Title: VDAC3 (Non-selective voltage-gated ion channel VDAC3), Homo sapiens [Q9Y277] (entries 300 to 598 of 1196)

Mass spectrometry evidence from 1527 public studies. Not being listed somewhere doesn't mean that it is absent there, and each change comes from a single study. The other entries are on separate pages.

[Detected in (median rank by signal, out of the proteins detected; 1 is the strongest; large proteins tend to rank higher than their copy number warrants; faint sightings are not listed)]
HaCaT cells (Homo sapiens with Human alphaherpesvirus 1)	no. 570 of 5800 (1 study)
QBI-293 cells	no. 630 of 7000 (1 study)
92-1 cells	no. 410 of 2900 (1 study)
AML cells	no. 580 of 5800 (4 studies, 220 to 1300)
Patu-T cells	no. 400 of 2800 (1 study)
RT-112 cells	no. 390 of 2600 (1 study)
P12-ICHIKAWA cells	no. 440 of 3300 (1 study)
articular chondrocytes	no. 650 of 7200 (1 study)
left atrial appendage	no. 360 of 2200 (1 study)
SK-MEL-2 cells	no. 690 of 8000 (1 study)
Merkel cell carcinoma xenograft tumor (Homo sapiens with Mus musculus)	no. 800 of 11000 (1 study)
kidney endothelial cells	no. 710 of 8500 (1 study)
WI-38 cells	no. 390 of 2500 (1 study)
bone marrow leukemic blasts	no. 360 of 2200 (1 study)
PL-21 cells	no. 590 of 5700 (1 study)
PEER cells	no. 450 of 3400 (1 study)
CCRF-CEM cells	no. 470 of 3600 (1 study)
SW1990 cells	no. 650 of 7000 (1 study)
SK-OV-3 cells	no. 520 of 4400 (4 studies, 350 to 1100)
EGI-1 cells	no. 590 of 5800 (1 study)
cholangiocytes	no. 680 of 7500 (1 study)
adipose tissue mast cells	no. 430 of 3000 (1 study)
UM-UC-3 cells	no. 500 of 4100 (2 studies, 430 to 580)
brain microvascular endothelial cells	no. 550 of 4900 (5 studies, 370 to 870)
blood outgrowth endothelial cells	no. 720 of 8300 (1 study)
SK-MEL-147 cells	no. 700 of 8000 (1 study)
PNT1A cells	no. 570 of 5300 (1 study)
CD4+ CAR-T cells	no. 560 of 5100 (1 study)
Huh-7 Lunet cells	no. 410 of 2700 (1 study)
T-ALL cells	no. 550 of 4800 (2 studies, 340 to 750)
intermediate monocytes	no. 510 of 4100 (1 study)
DU145 cells	no. 630 of 6200 (2 studies, 80 to 1200)
HEK293T cells	no. 580 of 5300 (46 studies, middle half 380 to 950)
iPSC-derived skeletal muscle cells	no. 270 of 1200 (1 study)
kidney cortex	no. 540 of 4600 (2 studies, 400 to 690)
HFF-1 cells	no. 550 of 4700 (4 studies, 370 to 1800)
OMM2.3 cells	no. 460 of 3300 (1 study)
jejunal mucosa	no. 640 of 6400 (1 study)
white matter	no. 360 of 2000 (6 studies, 100 to 1000)
AC16 cells	no. 650 of 6500 (2 studies, 250 to 1000)
A549 cells (Homo sapiens with Simian adenovirus Y25 with Severe acute respiratory syndrome coronavirus 2)	no. 640 of 6400 (1 study)
SD-1 cells	no. 610 of 5700 (1 study)
MDA-MB-231-LM2 cells	no. 600 of 5600 (1 study)
cortical neurons	no. 380 of 2200 (1 study)
IMR-90 cells	no. 700 of 7500 (1 study)
HAP1 cells	no. 680 of 7000 (12 studies, middle half 380 to 860)
HT-29 cells	no. 700 of 7500 (5 studies, 410 to 950)
NCI-H660 cells	no. 790 of 9500 (1 study)
RKO cells	no. 590 of 5200 (9 studies, middle half 520 to 900)
adrenal medulla	no. 400 of 2400 (1 study)
HT-1080 cells	no. 550 of 4600 (4 studies, 480 to 800)
C-28/I2 cells	no. 500 of 3800 (1 study)
premotor cortex	no. 490 of 3700 (1 study)
H4 neuroglioma cells	no. 480 of 3500 (1 study)
SW620 cells	no. 580 of 5000 (6 studies, 170 to 800)
SH-SY5Y cells	no. 700 of 7300 (14 studies, middle half 480 to 1600)
pancreatic duct-like organoids	no. 590 of 5200 (2 studies, 220 to 960)
A375 cells	no. 640 of 6000 (13 studies, middle half 570 to 1100)
T24 cells	no. 620 of 5700 (3 studies, 270 to 1100)
neuroblastoma cells	no. 510 of 3800 (1 study)
osteosarcoma cells	no. 700 of 7100 (1 study)
Huh1 cells	no. 640 of 5900 (2 studies, 560 to 710)
HEL cells	no. 620 of 5500 (1 study)
SW48 cells	no. 480 of 3400 (1 study)
A549 cells (Homo sapiens with Human adenovirus C serotype 5)	no. 630 of 5600 (1 study)
SCaBER cells	no. 620 of 5400 (1 study)
seminal plasma	no. 240 of 780 (1 study)
OE19 cells	no. 480 of 3200 (1 study)
iPSC-derived cortical neurons	no. 630 of 5500 (2 studies, 520 to 740)
bronchoalveolar lavage fluid	no. 580 of 4600 (1 study)
A549 cells (Homo sapiens with Influenza B virus)	no. 620 of 5300 (1 study)
AsPC-1 cells	no. 540 of 4000 (3 studies, 310 to 1200)
thyroid	no. 380 of 1900 (3 studies, 220 to 990)
BLM cells	no. 760 of 7700 (1 study)
U1 cells (Homo sapiens with Human immunodeficiency virus 1)	no. 690 of 6400 (1 study)
cultured adipocytes	no. 670 of 6000 (1 study)
U2OS cells	no. 600 of 4800 (20 studies, middle half 380 to 960)
dermal fibroblasts	no. 630 of 5300 (10 studies, middle half 370 to 1100)
NUGC cells	no. 410 of 2200 (1 study)
pelvis	no. 640 of 5400 (1 study)
keratinocytes	no. 550 of 4100 (6 studies, 340 to 780)
colorectal tumor	no. 550 of 4000 (5 studies, 510 to 1100)
HMy2.C1R cells	no. 760 of 7700 (1 study)
iris	no. 460 of 2800 (1 study)
vertebra	no. 660 of 5700 (1 study)
brown adipocytes	no. 480 of 3100 (1 study)
colon cancer cells	no. 680 of 6100 (1 study)
SUP-T1 cells	no. 450 of 2700 (2 studies, 440 to 470)
endothelial colony forming cells	no. 800 of 8300 (1 study)
LS174T cells	no. 600 of 4700 (2 studies, 590 to 610)
SK-HEP-1 cells	no. 530 of 3600 (1 study)
blood	no. 510 of 3400 (1 study)
SK-BR-3 cells	no. 660 of 5600 (3 studies, 640 to 2200)
Huh7 xenograft tumor (Homo sapiens with Mus musculus)	no. 590 of 4400 (1 study)
activated CD4+ T cells	no. 520 of 3400 (1 study)
memory T cells	no. 670 of 5500 (1 study)
U937 cells	no. 660 of 5400 (6 studies, 370 to 1300)
A431 cells	no. 710 of 6200 (4 studies, 520 to 760)
umbilical vein endothelial cells	no. 660 of 5400 (5 studies, 530 to 2700)
primary hepatocytes	no. 630 of 4900 (3 studies, 620 to 650)
tumor pericytes	no. 670 of 5600 (1 study)
MM6 cells	no. 700 of 5900 (1 study)
HPAF-II cells	no. 560 of 3800 (2 studies, 430 to 690)
dorsolateral prefrontal cortex	no. 490 of 2800 (1 study)
skin-derived mast cells	no. 580 of 4100 (1 study)
imBMEP-A cells	no. 540 of 3500 (1 study)
SNU-387 cells	no. 730 of 6300 (2 studies, 360 to 1100)
hESC-derived organoids	no. 780 of 7200 (1 study)
endothelial cells	no. 480 of 2700 (2 studies, 300 to 650)
Huh7 cells (Homo sapiens with Severe acute respiratory syndrome coronavirus 2)	no. 710 of 5900 (2 studies, 160 to 1300)
cardiac fibroblasts	no. 520 of 3200 (2 studies, 390 to 660)
leukocytes	no. 270 of 880 (1 study)
vertebral bone	no. 180 of 360 (1 study)
midbrain organoids	no. 610 of 4400 (2 studies, 520 to 710)
SW480 cells	no. 750 of 6500 (9 studies, middle half 680 to 850)
NT2-D1 cells	no. 650 of 4800 (1 study)
Ewing sarcoma cells	no. 800 of 7300 (1 study)
HPAC cells	no. 460 of 2400 (3 studies, 250 to 770)
Caco-2 cells	no. 650 of 4900 (6 studies, 490 to 4600)
frontal cortex	no. 560 of 3500 (6 studies, 260 to 1600)
SCC-25 cells	no. 540 of 3300 (1 study)
skin organoid epidermis	no. 790 of 7100 (1 study)
Caki-2 cells	no. 540 of 3300 (1 study)
HK-2 cells	no. 640 of 4600 (2 studies, 580 to 700)
trophectoderm stem cells	no. 520 of 3000 (1 study)
cytotrophoblast progenitor cells	no. 510 of 2900 (1 study)
Jurkat cells	no. 720 of 5900 (18 studies, middle half 410 to 940)
tumor-associated macrophages	no. 640 of 4700 (2 studies, 580 to 700)
pancreatic tumor	no. 670 of 5100 (4 studies, 530 to 730)
HepaRG cells	no. 440 of 2200 (3 studies, 440 to 560)
NB4 cells	no. 660 of 4900 (2 studies, 630 to 690)
CD34+ hematopoietic stem/progenitor cells	no. 800 of 7000 (1 study)
UT-7 cells	no. 730 of 5900 (1 study)
intestinal epithelial cell monolayers	no. 710 of 5500 (1 study)
intracellular in epithelial cells (Pseudomonas aeruginosa with Homo sapiens)	no. 620 of 4200 (1 study)
vertebra bone marrow	no. 710 of 5400 (1 study)
DKFZ-BT40 cells	no. 720 of 5600 (1 study)
head and neck squamous cell carcinoma tumor	no. 920 of 9200 (1 study)
cerebral organoids	no. 710 of 5400 (9 studies, middle half 350 to 800)
ovarian clear cell carcinoma cells	no. 750 of 6100 (1 study)
HPB-ALL cells	no. 550 of 3200 (1 study)
breast	no. 740 of 5900 (3 studies, 530 to 1400)
cervical squamous cell carcinoma cells	no. 780 of 6300 (1 study)
aortic valve	no. 600 of 3800 (1 study)
induced pluripotent stem cells	no. 810 of 7000 (20 studies, middle half 600 to 1100)
OCI cells	no. 520 of 2900 (1 study)
ECRF24 cells	no. 570 of 3300 (1 study)
MDA-MB-468 cells	no. 740 of 5600 (5 studies, 580 to 1100)
A549-hACE2 cells	no. 810 of 6700 (1 study)
U251 cells	no. 730 of 5400 (3 studies, 460 to 1200)
BEAS-2B cells	no. 710 of 5100 (2 studies, 360 to 1100)
olfactory neuroepithelial cells	no. 540 of 2900 (1 study)
dermal microvascular endothelial cells	no. 810 of 6700 (2 studies, 740 to 880)
22Rv1 cells	no. 710 of 5100 (7 studies, 380 to 1500)
liver	no. 680 of 4700 (21 studies, middle half 610 to 1200)
OVSAHO cells	no. 700 of 5000 (1 study)
H460 cells	no. 690 of 4800 (2 studies, 640 to 750)
glioblastoma	no. 590 of 3400 (8 studies, middle half 400 to 840)
HCT116 cells	no. 730 of 5300 (33 studies, middle half 490 to 870)
MM.1S cells	no. 760 of 5600 (8 studies, middle half 480 to 1500)
A549 cells (Homo sapiens with Influenza A virus)	no. 850 of 7100 (4 studies, 380 to 1300)
H1299 cells	no. 870 of 7300 (3 studies, 420 to 1400)
iPSC-derived retinal pigment epithelium	no. 880 of 7600 (1 study)
prostate tumor xenograft	no. 390 of 1500 (1 study)
fibroblasts (Homo sapiens with human cytomegalovirus)	no. 830 of 6600 (1 study)
WaGa cells (Homo sapiens with Merkel cell polyomavirus)	no. 660 of 4200 (1 study)
exocrine pancreas	no. 780 of 5800 (2 studies, 220 to 1300)
NCH82 cells	no. 520 of 2600 (1 study)
HBEC3-KT cells	no. 700 of 4600 (1 study)
A549-ACE2 cells (Homo sapiens with Severe acute respiratory syndrome-related coronavirus)	no. 780 of 5700 (1 study)
meibomian gland carcinoma cells	no. 630 of 3800 (1 study)
CD8+ T cells	no. 500 of 2400 (4 studies, 400 to 690)
CaOV3 cells	no. 740 of 5000 (1 study)
A549-hACE2 cells (Homo sapiens with Severe acute respiratory syndrome coronavirus 2)	no. 860 of 6700 (1 study)
lung tumor	no. 720 of 4700 (5 studies, 320 to 2300)
hepatocyte spheroids	no. 590 of 3200 (3 studies, 500 to 630)
neural stem cell spheroids	no. 540 of 2600 (1 study)
A549-ACE2 cells	no. 790 of 5700 (3 studies, 780 to 1500)
iPSC-derived midbrain dopaminergic neurons	no. 870 of 6800 (2 studies, 480 to 1300)
HaCaT cells	no. 600 of 3200 (8 studies, middle half 340 to 1000)
OKF6/TERT1 cells	no. 690 of 4100 (1 study)
anus	no. 540 of 2600 (1 study)
SUIT-2.028 cells	no. 450 of 1700 (1 study)
A549-ACE2 cells (Homo sapiens with Severe acute respiratory syndrome coronavirus 2)	no. 810 of 5700 (3 studies, 710 to 1500)
frontal lobe	no. 580 of 3000 (1 study)
Flp-In 293 cells	no. 940 of 7700 (1 study)
ARPE-19 cells	no. 870 of 6600 (2 studies, 760 to 980)
MDA-MB-231 cells	no. 740 of 4700 (33 studies, middle half 500 to 1100)
PC-3 and PC-3M cells	no. 550 of 2600 (1 study)
giant cell tumor of bone cells	no. 900 of 7000 (1 study)
MDA-MB-415 cells	no. 680 of 4000 (1 study)
RD cells (Homo sapiens with Enterovirus A71)	no. 550 of 2600 (1 study)
ES-2 cells	no. 750 of 4800 (1 study)
NCI-H2030 cells	no. 870 of 6500 (2 studies, 810 to 930)
LPS141 cells	no. 980 of 8200 (1 study)
lentoid bodies	no. 1000 of 8700 (1 study)
A549 cells (Homo sapiens with Severe acute respiratory syndrome coronavirus 2)	no. 690 of 4100 (4 studies, 380 to 1200)
low-density neutrophils	no. 620 of 3200 (1 study)
HSC-6 cells	no. 620 of 3200 (1 study)
liver spheroids	no. 660 of 3700 (2 studies, 380 to 950)
HFFF-TERT fibroblasts (Homo sapiens with Human betaherpesvirus 5)	no. 920 of 7000 (2 studies, 570 to 1300)
ERα-CALUX cells	no. 750 of 4700 (1 study)
transplanted colon organoids	no. 750 of 4700 (1 study)
GAMG cells	no. 920 of 7000 (2 studies, 680 to 1200)
MKL-1 cells (Homo sapiens with Merkel cell polyomavirus)	no. 690 of 3900 (1 study)
CD3+ T cells	no. 620 of 3100 (1 study)
DLD-1 cells	no. 680 of 3800 (9 studies, middle half 540 to 880)
dermal lymphatic endothelial cells	no. 760 of 4600 (1 study)
HPNE cells	no. 780 of 4900 (1 study)
regulatory T cells	no. 620 of 3100 (1 study)
bone marrow mesenchymal stromal cells	no. 780 of 4800 (2 studies, 410 to 1100)
conventional CD4+ T cells	no. 610 of 3000 (1 study)
induced regulatory T cells	no. 660 of 3500 (1 study)
ovary	no. 680 of 3600 (2 studies, 580 to 770)
HFFF2 cells (Homo sapiens with Human betaherpesvirus 5)	no. 930 of 6800 (1 study)
KMS-34 cells	no. 780 of 4700 (1 study)
B-ALL cells	no. 490 of 1800 (1 study)
LP-1 cells	no. 1000 of 8100 (1 study)
luminal progenitor cells	no. 880 of 5800 (1 study)
adipocytes	no. 700 of 3700 (2 studies, 560 to 850)
monocyte-derived dendritic cells	no. 530 of 2100 (1 study)
NCI-H23 cells	no. 850 of 5400 (2 studies, 400 to 1300)
Tig120 fibroblasts	no. 680 of 3500 (1 study)
KURAMOCHI cells	no. 830 of 5100 (1 study)
SET-2 cells	no. 890 of 5900 (1 study)
N/TERT keratinocytes	no. 800 of 4700 (1 study)
MelJuSo cells	no. 830 of 5000 (2 studies, 820 to 840)
A2780 cells	no. 910 of 6100 (4 studies, 630 to 1900)
Caco-2 cells (Homo sapiens with Severe acute respiratory syndrome coronavirus 2)	no. 840 of 5100 (4 studies, 480 to 1300)
high-grade glioma	no. 690 of 3500 (2 studies, 420 to 970)
lung fibroblasts on scaffold	no. 240 of 390 (1 study)
trophoblast stem cells	no. 860 of 5200 (2 studies, 730 to 990)
U-87 MG cells	no. 860 of 5200 (4 studies, 460 to 1000)
iPSC-derived neuronal cells	no. 1000 of 7600 (1 study)
HMC3 cells	no. 1100 of 8100 (2 studies, 290 to 1900)
colon mucosa	no. 730 of 3700 (4 studies, 460 to 860)
testis	no. 750 of 3900 (2 studies, 560 to 930)
TEX cells	no. 990 of 6800 (1 study)
SF188 cells	no. 630 of 2800 (1 study)
umbilical artery	no. 270 of 500 (1 study)
SK-MEL-28 cells	no. 1000 of 7000 (2 studies, 530 to 1500)
LNCaP-abl cells	no. 520 of 1900 (1 study)
SGBS preadipocytes	no. 620 of 2600 (1 study)
bone marrow mesenchymal stem cells	no. 770 of 4000 (3 studies, 590 to 870)
1411H cells	no. 560 of 2100 (1 study)
OPM-2 cells	no. 1100 of 8100 (1 study)
red blood cells	no. 280 of 520 (2 studies, 230 to 320)
BT40 cells	no. 830 of 4600 (1 study)
Capan-2 cells	no. 600 of 2400 (3 studies, 290 to 760)
LM3 cells	no. 890 of 5300 (1 study)
carotid atherosclerotic plaque	no. 820 of 4400 (1 study)
SCC13 cells	no. 810 of 4400 (1 study)
NCI-H1650 cells	no. 710 of 3300 (1 study)
Hs 766T cells	no. 610 of 2400 (2 studies, 400 to 810)
synovial fibroblasts	no. 960 of 6000 (1 study)
iPSC-derived myoblasts	no. 940 of 5700 (1 study)
skeletal muscle organoids	no. 380 of 920 (1 study)
colon goblet cells	no. 1000 of 6800 (1 study)
adipose-derived stem cells	no. 690 of 3100 (1 study)
hepatocytes	no. 740 of 3500 (7 studies, 470 to 1500)
PC-3 cells	no. 950 of 5800 (10 studies, middle half 770 to 1100)
VL-17A cells	no. 980 of 6100 (1 study)
epidermis	no. 540 of 1900 (5 studies, 400 to 1800)
OMM2.5 cells	no. 730 of 3400 (1 study)
H226 cells	no. 710 of 3100 (1 study)
internal thoracic artery endothelial cells	no. 690 of 3000 (1 study)
HepAD38 cells	no. 840 of 4400 (1 study)
JJN-3 cells	no. 1200 of 8400 (1 study)
sonicate fluid	no. 660 of 2700 (1 study)
femoral artery	no. 770 of 3600 (1 study)
ACHN cells	no. 740 of 3400 (1 study)
NALM-6 cells	no. 1200 of 8100 (1 study)
Hep3B2.1-7 cells	no. 1000 of 6600 (1 study)
liver microtissues	no. 470 of 1300 (1 study)
kidney organoids	no. 800 of 3800 (2 studies, 580 to 1000)
NCI-H1975 cells	no. 960 of 5500 (2 studies, 940 to 980)
BT-20 cells	no. 1000 of 6000 (2 studies, 760 to 1200)
SUIT-2 cells	no. 620 of 2300 (2 studies, 600 to 650)
neural retina	no. 370 of 810 (1 study)
naive T cells	no. 960 of 5400 (1 study)
rectal cancer	no. 820 of 4000 (1 study)
induced hepatocytes	no. 1000 of 5900 (1 study)
SaOS-2 cells	no. 960 of 5400 (2 studies, 270 to 1700)
H4 cells	no. 940 of 5100 (1 study)
PL45 cells	no. 660 of 2500 (1 study)
KYSE-270 cells	no. 1200 of 8300 (1 study)
pancreatic tumor stroma	no. 580 of 1900 (1 study)
epidermal keratinocytes	no. 770 of 3400 (2 studies, 350 to 1200)
esophagus	no. 700 of 2800 (6 studies, 310 to 1400)
IMR-32 cells	no. 750 of 3200 (1 study)
PeTa cells	no. 810 of 3700 (1 study)
THP-1 cells (Homo sapiens with Mycobacterium marinum)	no. 740 of 3100 (1 study)
pancreas	no. 900 of 4400 (4 studies, 760 to 1000)
SNU-C5 cells (Homo sapiens with Escherichia coli)	no. 1300 of 9100 (1 study)
NCI-H929 cells	no. 1300 of 8500 (1 study)
OECM-1 cells	no. 1100 of 6700 (1 study)
metastatic tumor	no. 620 of 2100 (1 study)
HFFF-TERT fibroblasts (Homo sapiens with Vaccinia virus)	no. 1200 of 6900 (2 studies, 1100 to 1200)
HFE cells	no. 560 of 1700 (1 study)